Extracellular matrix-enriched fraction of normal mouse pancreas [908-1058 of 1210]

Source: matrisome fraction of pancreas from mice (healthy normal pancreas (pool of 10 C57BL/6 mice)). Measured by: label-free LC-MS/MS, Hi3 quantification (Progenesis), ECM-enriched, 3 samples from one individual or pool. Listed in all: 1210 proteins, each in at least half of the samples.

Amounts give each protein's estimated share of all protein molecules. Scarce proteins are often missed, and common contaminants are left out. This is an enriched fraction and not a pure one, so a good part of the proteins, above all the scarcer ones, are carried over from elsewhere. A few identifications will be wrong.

| gene | accession | protein name | share (ppm) | detected in | known location |
| --- | --- | --- | --- | --- | --- |
| Ipo4 | Q8VI75 | Importin-4 | 57 | 3/3 | cytoplasm and nucleus |
| Mtap | Q9CQ65 | S-methyl-5'-thioadenosine phosphorylase | 56 | 3/3 | cytoplasm and nucleus |
| Vav1 | P27870 | Proto-oncogene vav | 56 | 3/3 |  |
| Csrp1 | P97315 | Cysteine and glycine-rich protein 1 | 56 | 2/3 | nucleus |
| Serpind1 | P49182 | Heparin cofactor 2 | 56 | 3/3 |  |
| Rbp1 | Q00915 | Retinol-binding protein 1 | 56 | 3/3 | cytoplasm and lipid droplet |
| Eif4a2 | P10630 | Eukaryotic initiation factor 4A-II | 56 | 2/3 |  |
| Ezr | P26040 | Ezrin | 56 | 3/3 | apical cell membrane and cell projection |
| Itgb2/Itgb5 | P11835 | Integrin beta-2 | 55 | 3/3 | cell membrane and membrane raft |
| Ppfibp1 | Q8C8U0 | Liprin-beta-1 | 54 | 3/3 | cytoplasm and cell cortex |
| Actr1a/Actr1b | P61164 | Alpha-centractin | 54 | 2/3 | cytoplasm and cytoskeleton |
| Fxr1/Fmr1 | Q61584 | RNA-binding protein FXR1 | 54 | 3/3 | cytoplasm and cytoplasmic ribonucleoprotein granule |
| Tf | Q921I1 | Serotransferrin | 54 | 3/3 | secreted |
| Eif5 | P59325 | Eukaryotic translation initiation factor 5 | 54 | 3/3 | cytoplasm |
| Gmfg/Gmfb | Q9ERL7 | Glia maturation factor gamma | 54 | 2/3 |  |
| Septin7 | O55131 | Septin-7 | 53 | 3/3 | cytoplasm and chromosome |
| Prmt1 | Q9JIF0 | Protein arginine N-methyltransferase 1 | 53 | 2/3 | nucleus and nucleoplasm |
| Lrp1 | Q91ZX7 | Prolow-density lipoprotein receptor-related protein 1 | 53 | 3/3 | cell membrane and membrane |
| Acaa1a/Acaa1b | Q921H8 | 3-ketoacyl-CoA thiolase A, peroxisomal | 52 | 3/3 | peroxisome |
| Csk | P41241 | Tyrosine-protein kinase CSK | 52 | 3/3 | cytoplasm and cell membrane |
| Ilk | O55222 | Scaffold protein ILK | 52 | 3/3 | cell junction and focal adhesion |
| Gars | SYG_MOUSE | Glycine--tRNA ligase | 52 | 3/3 |  |
| Myo18a | Q9JMH9 | Unconventional myosin-XVIIIa | 51 | 3/3 | Golgi and cytoplasm |
| Upf1/Dna2 | Q9EPU0 | Regulator of nonsense transcripts 1 | 51 | 3/3 | cytoplasm and p-body |
| Calr | P14211 | Calreticulin | 51 | 3/3 | endoplasmic reticulum and cytoplasm |
| Serpina3k | P07759 | Serine protease inhibitor A3K | 51 | 2/3 | secreted |
| Efemp2 | Q9WVJ9 | EGF-containing fibulin-like extracellular matrix protein 2 | 50 | 3/3 | secreted and extracellular space |
| Slc44a2 | Q8BY89 | Choline transporter-like protein 2 | 50 | 3/3 | cell membrane and mitochondrion |
| Ap2a1 | P17426 | AP-2 complex subunit alpha-1 | 50 | 3/3 | cell membrane and membrane |
| Pls1 | Q3V0K9 | Plastin-1 | 50 | 3/3 | cytoplasm and cell projection |
| Cnot1 | Q6ZQ08 | CCR4-NOT transcription complex subunit 1 | 50 | 2/3 | cytoplasm and p-body |
| Lrrc40 | Q9CRC8 | Leucine-rich repeat-containing protein 40 | 50 | 3/3 |  |
| Aldh9a1 | Q9JLJ2 | 4-trimethylaminobutyraldehyde dehydrogenase | 50 | 3/3 | cytoplasm and cytosol |
| Nckap1 | P28660 | Nck-associated protein 1 | 49 | 3/3 | cell membrane and cell projection |
| Gna11/Gna14 | P21278 | Guanine nucleotide-binding protein subunit alpha-11 | 49 | 2/3 | cell membrane and cytoplasm |
| Adss1 | P28650 | Adenylosuccinate synthetase isozyme 1 | 49 | 3/3 | cytoplasm and membrane |
| Cad | B2RQC6 | Multifunctional protein CAD | 49 | 3/3 | cytoplasm and nucleus |
| Ivd | Q9JHI5 | Isovaleryl-CoA dehydrogenase, mitochondrial | 49 | 3/3 | mitochondrion |
| Alox15 | P39654 | Polyunsaturated fatty acid lipoxygenase ALOX15 | 49 | 3/3 | cytoplasm and cytosol |
| Il1rn | P25085 | Interleukin-1 receptor antagonist protein | 48 | 3/3 | secreted and cytoplasm |
| Abcf1 | Q6P542 | ATP-binding cassette sub-family F member 1 | 48 | 3/3 | cytoplasm and nucleus |
| Marcks | P26645 | Myristoylated alanine-rich C-kinase substrate | 48 | 2/3 | cell membrane and cytoplasm |
| Mtch1 | Q791T5 | Mitochondrial carrier homolog 1 | 47 | 3/3 | mitochondrion |
| Atp5pd | Q9DCX2 | ATP synthase peripheral stalk subunit d, mitochondrial | 47 | 2/3 | mitochondrion |
| Eif4g2 | Q62448 | Eukaryotic translation initiation factor 4 gamma 2 | 47 | 3/3 |  |
| Api5 | O35841 | Apoptosis inhibitor 5 | 47 | 2/3 | nucleus and cytoplasm |
| Fermt1 | P59113 | Fermitin family homolog 1 | 46 | 3/3 | cytoplasm and cytoskeleton |
| Plod3 | Q9R0E1 | Multifunctional procollagen lysine hydroxylase and glycosyltransferase LH3 | 46 | 3/3 | rough endoplasmic reticulum and endoplasmic reticulum |
| Tbl2 | Q9R099 | Transducin beta-like protein 2 | 46 | 3/3 |  |
| Mogs | Q80UM7 | Mannosyl-oligosaccharide glucosidase | 45 | 3/3 | endoplasmic reticulum |
| Syne2 | Q6ZWQ0 | Nesprin-2 | 45 | 2/3 | nucleus and sarcoplasmic reticulum membrane |
| Ahsg | P29699 | Alpha-2-HS-glycoprotein | 45 | 3/3 | secreted |
| Stat3 | P42227 | Signal transducer and activator of transcription 3 | 45 | 2/3 | cytoplasm and nucleus |
| Top2b | Q64511 | DNA topoisomerase 2-beta | 45 | 2/3 | nucleus and nucleolus |
| Fcgr2 | P08101 | Low affinity immunoglobulin gamma Fc region receptor II | 45 | 2/3 | cell membrane and cytoplasm |
| Gys1 | Q9Z1E4 | Glycogen [starch] synthase, muscle | 44 | 3/3 |  |
| Reg3b | P35230 | Regenerating islet-derived protein 3-beta | 44 | 3/3 | secreted |
| Usp9x/Rpe | P70398 | Ubiquitin carboxyl-terminal hydrolase 9X | 44 | 3/3 | cytoplasm and cytosol |
| Ube2n/Ube2t | P61089 | Ubiquitin-conjugating enzyme E2 N | 44 | 3/3 | nucleus and cytoplasm |
| Pgap1 | Q3UUQ7 | GPI inositol-deacylase | 44 | 3/3 | endoplasmic reticulum |
| Maoa | Q64133 | Amine oxidase [flavin-containing] A | 43 | 3/3 | mitochondrion |
| Ubr4 | A2AN08 | E3 ubiquitin-protein ligase UBR4 | 43 | 3/3 | cytoplasm and cytoskeleton |
| Gfm1 | Q8K0D5 | Elongation factor G, mitochondrial | 43 | 3/3 | mitochondrion |
| Bcat2 | O35855 | Branched-chain-amino-acid aminotransferase, mitochondrial | 43 | 3/3 | mitochondrion |
| Pxdn | Q3UQ28 | Peroxidasin homolog | 43 | 3/3 | secreted and extracellular space |
| Hyou1 | Q9JKR6 | Hypoxia up-regulated protein 1 | 43 | 3/3 | endoplasmic reticulum |
| Itga6 | Q61739 | Integrin alpha-6 | 43 | 3/3 | cell membrane |
| Psmc3 | O88685 | 26S proteasome regulatory subunit 6A | 43 | 3/3 | cytoplasm and nucleus |
| Aqp1 | Q02013 | Aquaporin-1 | 43 | 3/3 | cell membrane |
| Atad3 | ATAD3_MOUSE | ATPase family AAA domain-containing protein 3 | 42 | 2/3 |  |
| Dpep1 | P31428 | Dipeptidase 1 | 42 | 3/3 | apical cell membrane and cell projection |
| Psmd1 | Q3TXS7 | 26S proteasome non-ATPase regulatory subunit 1 | 41 | 3/3 |  |
| Arhgef1 | Q61210 | Rho guanine nucleotide exchange factor 1 | 41 | 2/3 | cytoplasm and membrane |
| Psmc5 | P62196 | 26S proteasome regulatory subunit 8 | 41 | 3/3 | cytoplasm and nucleus |
| Tpm1 | P58771 | Tropomyosin alpha-1 chain | 39 | 3/3 | cytoplasm and cytoskeleton |
| Ddx46 | Q569Z5 | Probable ATP-dependent RNA helicase DDX46 | 39 | 3/3 | nucleus and cajal body |
| Ptpn1 | P35821 | Tyrosine-protein phosphatase non-receptor type 1 | 39 | 2/3 | endoplasmic reticulum |
| Anxa8 | O35640 | Annexin A8 | 39 | 2/3 |  |
| Eftud2 | O08810 | 116 kDa U5 small nuclear ribonucleoprotein component | 39 | 3/3 | nucleus |
| Fus | P56959 | RNA-binding protein FUS | 39 | 2/3 | nucleus |
| Casp3 | P70677 | Caspase-3 | 39 | 3/3 | cytoplasm |
| Ipo9 | Q91YE6 | Importin-9 | 38 | 3/3 | cytoplasm and nucleus |
| Cybb | Q61093 | NADPH oxidase 2 | 38 | 2/3 | cell membrane |
| Eci2/Eci3 | Q9WUR2 | Enoyl-CoA delta isomerase 2 | 38 | 2/3 | mitochondrion and peroxisome |
| Dlst | Q9D2G2 | Dihydrolipoyllysine-residue succinyltransferase component of 2-oxoglutarate dehydrogenase complex, mitochondrial | 38 | 3/3 | mitochondrion and nucleus |
| Parva | Q9EPC1 | Alpha-parvin | 37 | 3/3 | cell junction and focal adhesion |
| Uggt1 | Q6P5E4 | UDP-glucose:glycoprotein glucosyltransferase 1 | 37 | 2/3 | endoplasmic reticulum |
| Snx3 | O70492 | Sorting nexin-3 | 37 | 3/3 | early endosome and cytoplasmic vesicle |
| Ambp | Q07456 | Protein AMBP | 37 | 2/3 | secreted and endoplasmic reticulum |
| Itgav | P43406 | Integrin alpha-V | 37 | 2/3 | cell membrane and cell junction |
| Slc25a35 | Q5SWT3 | Solute carrier family 25 member 35 | 37 | 2/3 | mitochondrion |
| Cd177 | Q8R2S8 | CD177 antigen | 37 | 3/3 | cell membrane |
| Cma1 | P21844 | Chymase | 37 | 3/3 | secreted and cytoplasmic granule |
| Lgals3bp | Q07797 | Galectin-3-binding protein | 36 | 3/3 | secreted and extracellular space |
| Serping1 | P97290 | Plasma protease C1 inhibitor | 36 | 2/3 | secreted |
| Smarca4 | Q3TKT4 | SWI/SNF-related matrix-associated actin-dependent regulator of chromatin subfamily A member 4 | 36 | 3/3 | nucleus |
| Coro7 | Q9D2V7 | Coronin-7 | 36 | 2/3 | Golgi and cytoplasmic vesicle |
| Elmo1 | Q8BPU7 | Engulfment and cell motility protein 1 | 36 | 2/3 | cytoplasm and cell membrane |
| Eif3i | Q9QZD9 | Eukaryotic translation initiation factor 3 subunit I | 35 | 2/3 | cytoplasm |
| Ap1g1 | P22892 | AP-1 complex subunit gamma-1 | 35 | 3/3 | Golgi and cytoplasmic vesicle |
| Ndufs2 | Q91WD5 | NADH dehydrogenase [ubiquinone] iron-sulfur protein 2, mitochondrial | 35 | 3/3 | mitochondrion |
| Rock2/Rock1 | P70336 | Rho-associated protein kinase 2 | 35 | 2/3 | cytoplasm and cell membrane |
| Usp5 | P56399 | Ubiquitin carboxyl-terminal hydrolase 5 | 35 | 3/3 | cytoplasm and stress granule |
| Arl3 | Q9WUL7 | ADP-ribosylation factor-like protein 3 | 35 | 3/3 | Golgi and cytoplasm |
| Wdr1 | O88342 | WD repeat-containing protein 1 | 35 | 3/3 | cytoplasm and cytoskeleton |
| Clps | Q9CQC2 | Colipase | 35 | 3/3 | secreted |
| Acadm | P45952 | Medium-chain specific acyl-CoA dehydrogenase, mitochondrial | 34 | 2/3 | mitochondrion |
| Zmpste24 | Q80W54 | CAAX prenyl protease 1 homolog | 34 | 2/3 | endoplasmic reticulum and nucleus |
| Rer1 | Q9CQU3 | Protein RER1 | 34 | 3/3 | Golgi |
| Prmt5 | Q8CIG8 | Protein arginine N-methyltransferase 5 | 34 | 3/3 | cytoplasm and nucleus |
| Blvra | Q9CY64 | Biliverdin reductase A | 34 | 3/3 | cytoplasm and cytosol |
| Spcs2 | Q9CYN2 | Signal peptidase complex subunit 2 | 34 | 3/3 | endoplasmic reticulum |
| Ndufs4 | Q9CXZ1 | NADH dehydrogenase [ubiquinone] iron-sulfur protein 4, mitochondrial | 34 | 3/3 | mitochondrion |
| Ube2m | P61082 | NEDD8-conjugating enzyme Ubc12 | 33 | 2/3 |  |
| Ctsg | P28293 | Cathepsin G | 33 | 3/3 | cell membrane and cytoplasmic granule |
| Rtn3 | Q9ES97 | Reticulon-3 | 33 | 3/3 | endoplasmic reticulum and Golgi |
| Lpcat2 | Q8BYI6 | Lysophosphatidylcholine acyltransferase 2 | 33 | 3/3 | endoplasmic reticulum and Golgi |
| Dab2 | P98078 | Disabled homolog 2 | 32 | 3/3 | cytoplasmic vesicle and clathrin-coated vesicle membrane |
| Akr1b7 | P21300 | Aldo-keto reductase family 1 member B7 | 32 | 2/3 | cytoplasm |
| Nhp2 | Q9CRB2 | H/ACA ribonucleoprotein complex subunit 2 | 31 | 3/3 | nucleus and nucleolus |
| Map1b/Map1a | P14873 | Microtubule-associated protein 1B | 31 | 3/3 | cytoplasm and cytoskeleton |
| Nsun2 | Q1HFZ0 | RNA cytosine C(5)-methyltransferase NSUN2 | 31 | 3/3 | nucleus and nucleolus |
| Mapk14/Mapk8 | P47811 | Mitogen-activated protein kinase 14 | 31 | 2/3 | cytoplasm and nucleus |
| Syne1 | Q6ZWR6 | Nesprin-1 | 30 | 2/3 | nucleus and cytoplasm |
| Cyba | Q61462 | Cytochrome b-245 light chain | 30 | 3/3 | cell membrane |
| Sf3a3 | Q9D554 | Splicing factor 3A subunit 3 | 30 | 3/3 | nucleus |
| Rnpep | Q8VCT3 | Aminopeptidase B | 30 | 3/3 | secreted |
| Blvrb | Q923D2 | Flavin reductase (NADPH) | 30 | 3/3 | cytoplasm |
| Rcc2 | Q8BK67 | Protein RCC2 | 30 | 3/3 | nucleus and nucleolus |
| Serbp1 | PAIRB_MOUSE | Plasminogen activator inhibitor 1 RNA-binding protein | 30 | 3/3 |  |
| Metap1 | Q8BP48 | Methionine aminopeptidase 1 | 30 | 2/3 | cytoplasm |
| Rbm14 | Q8C2Q3 | RNA-binding protein 14 | 29 | 2/3 | nucleus and nucleolus |
| Tmco1 | Q921L3 | Calcium load-activated calcium channel | 29 | 3/3 | endoplasmic reticulum and Golgi |
| H2-Q10 | P01898 | H-2 class I histocompatibility antigen, Q10 alpha chain | 28 | 3/3 | membrane |
| Arpc1b | Q9WV32 | Actin-related protein 2/3 complex subunit 1B | 28 | 3/3 | cytoplasm and cytoskeleton |
| Decr1 | Q9CQ62 | 2,4-dienoyl-CoA reductase [(3E)-enoyl-CoA-producing], mitochondrial | 28 | 3/3 | mitochondrion |
| Lima1 | Q9ERG0 | LIM domain and actin-binding protein 1 | 28 | 3/3 | cytoplasm and cell junction |
| Aifm1 | Q9Z0X1 | Apoptosis-inducing factor 1, mitochondrial | 28 | 3/3 | mitochondrion and cytoplasm |
| Add1 | Q9QYC0 | Alpha-adducin | 28 | 3/3 | cytoplasm and cytoskeleton |
| Tmem165 | P52875 | Putative divalent cation/proton antiporter TMEM165 | 28 | 3/3 | Golgi |
| Ndufa10 | Q99LC3 | NADH dehydrogenase [ubiquinone] 1 alpha subcomplex subunit 10, mitochondrial | 28 | 2/3 | mitochondrion |
| Dnaja1 | P63037 | DnaJ homolog subfamily A member 1 | 27 | 2/3 | membrane and cytoplasm |
| Tuba8 | Q9JJZ2 | Tubulin alpha-8 chain | 27 | 3/3 | cytoplasm and cytoskeleton |
| Ero1a | Q8R180 | ERO1-like protein alpha | 27 | 3/3 | endoplasmic reticulum and Golgi |
| Clta/Tbc1d8b | O08585 | Clathrin light chain A | 27 | 3/3 | cytoplasmic vesicle membrane and membrane |
| Ltf | P08071 | Lactotransferrin | 26 | 3/3 | secreted and cytoplasmic granule |
| Myo1f | P70248 | Unconventional myosin-If | 26 | 2/3 |  |
| Col8a1 | Q00780 | Collagen alpha-1(VIII) chain | 26 | 2/3 | secreted and extracellular space |
| Atp2b1/Atp2b4 | G5E829 | Plasma membrane calcium-transporting ATPase 1 | 26 | 3/3 | cell membrane and basolateral cell membrane |
| H2-K1/H2-D1 | P01901 | H-2 class I histocompatibility antigen, K-B alpha chain | 26 | 3/3 | membrane |
| Srsf3 | P84104 | Serine/arginine-rich splicing factor 3 | 26 | 2/3 | nucleus and cytoplasm |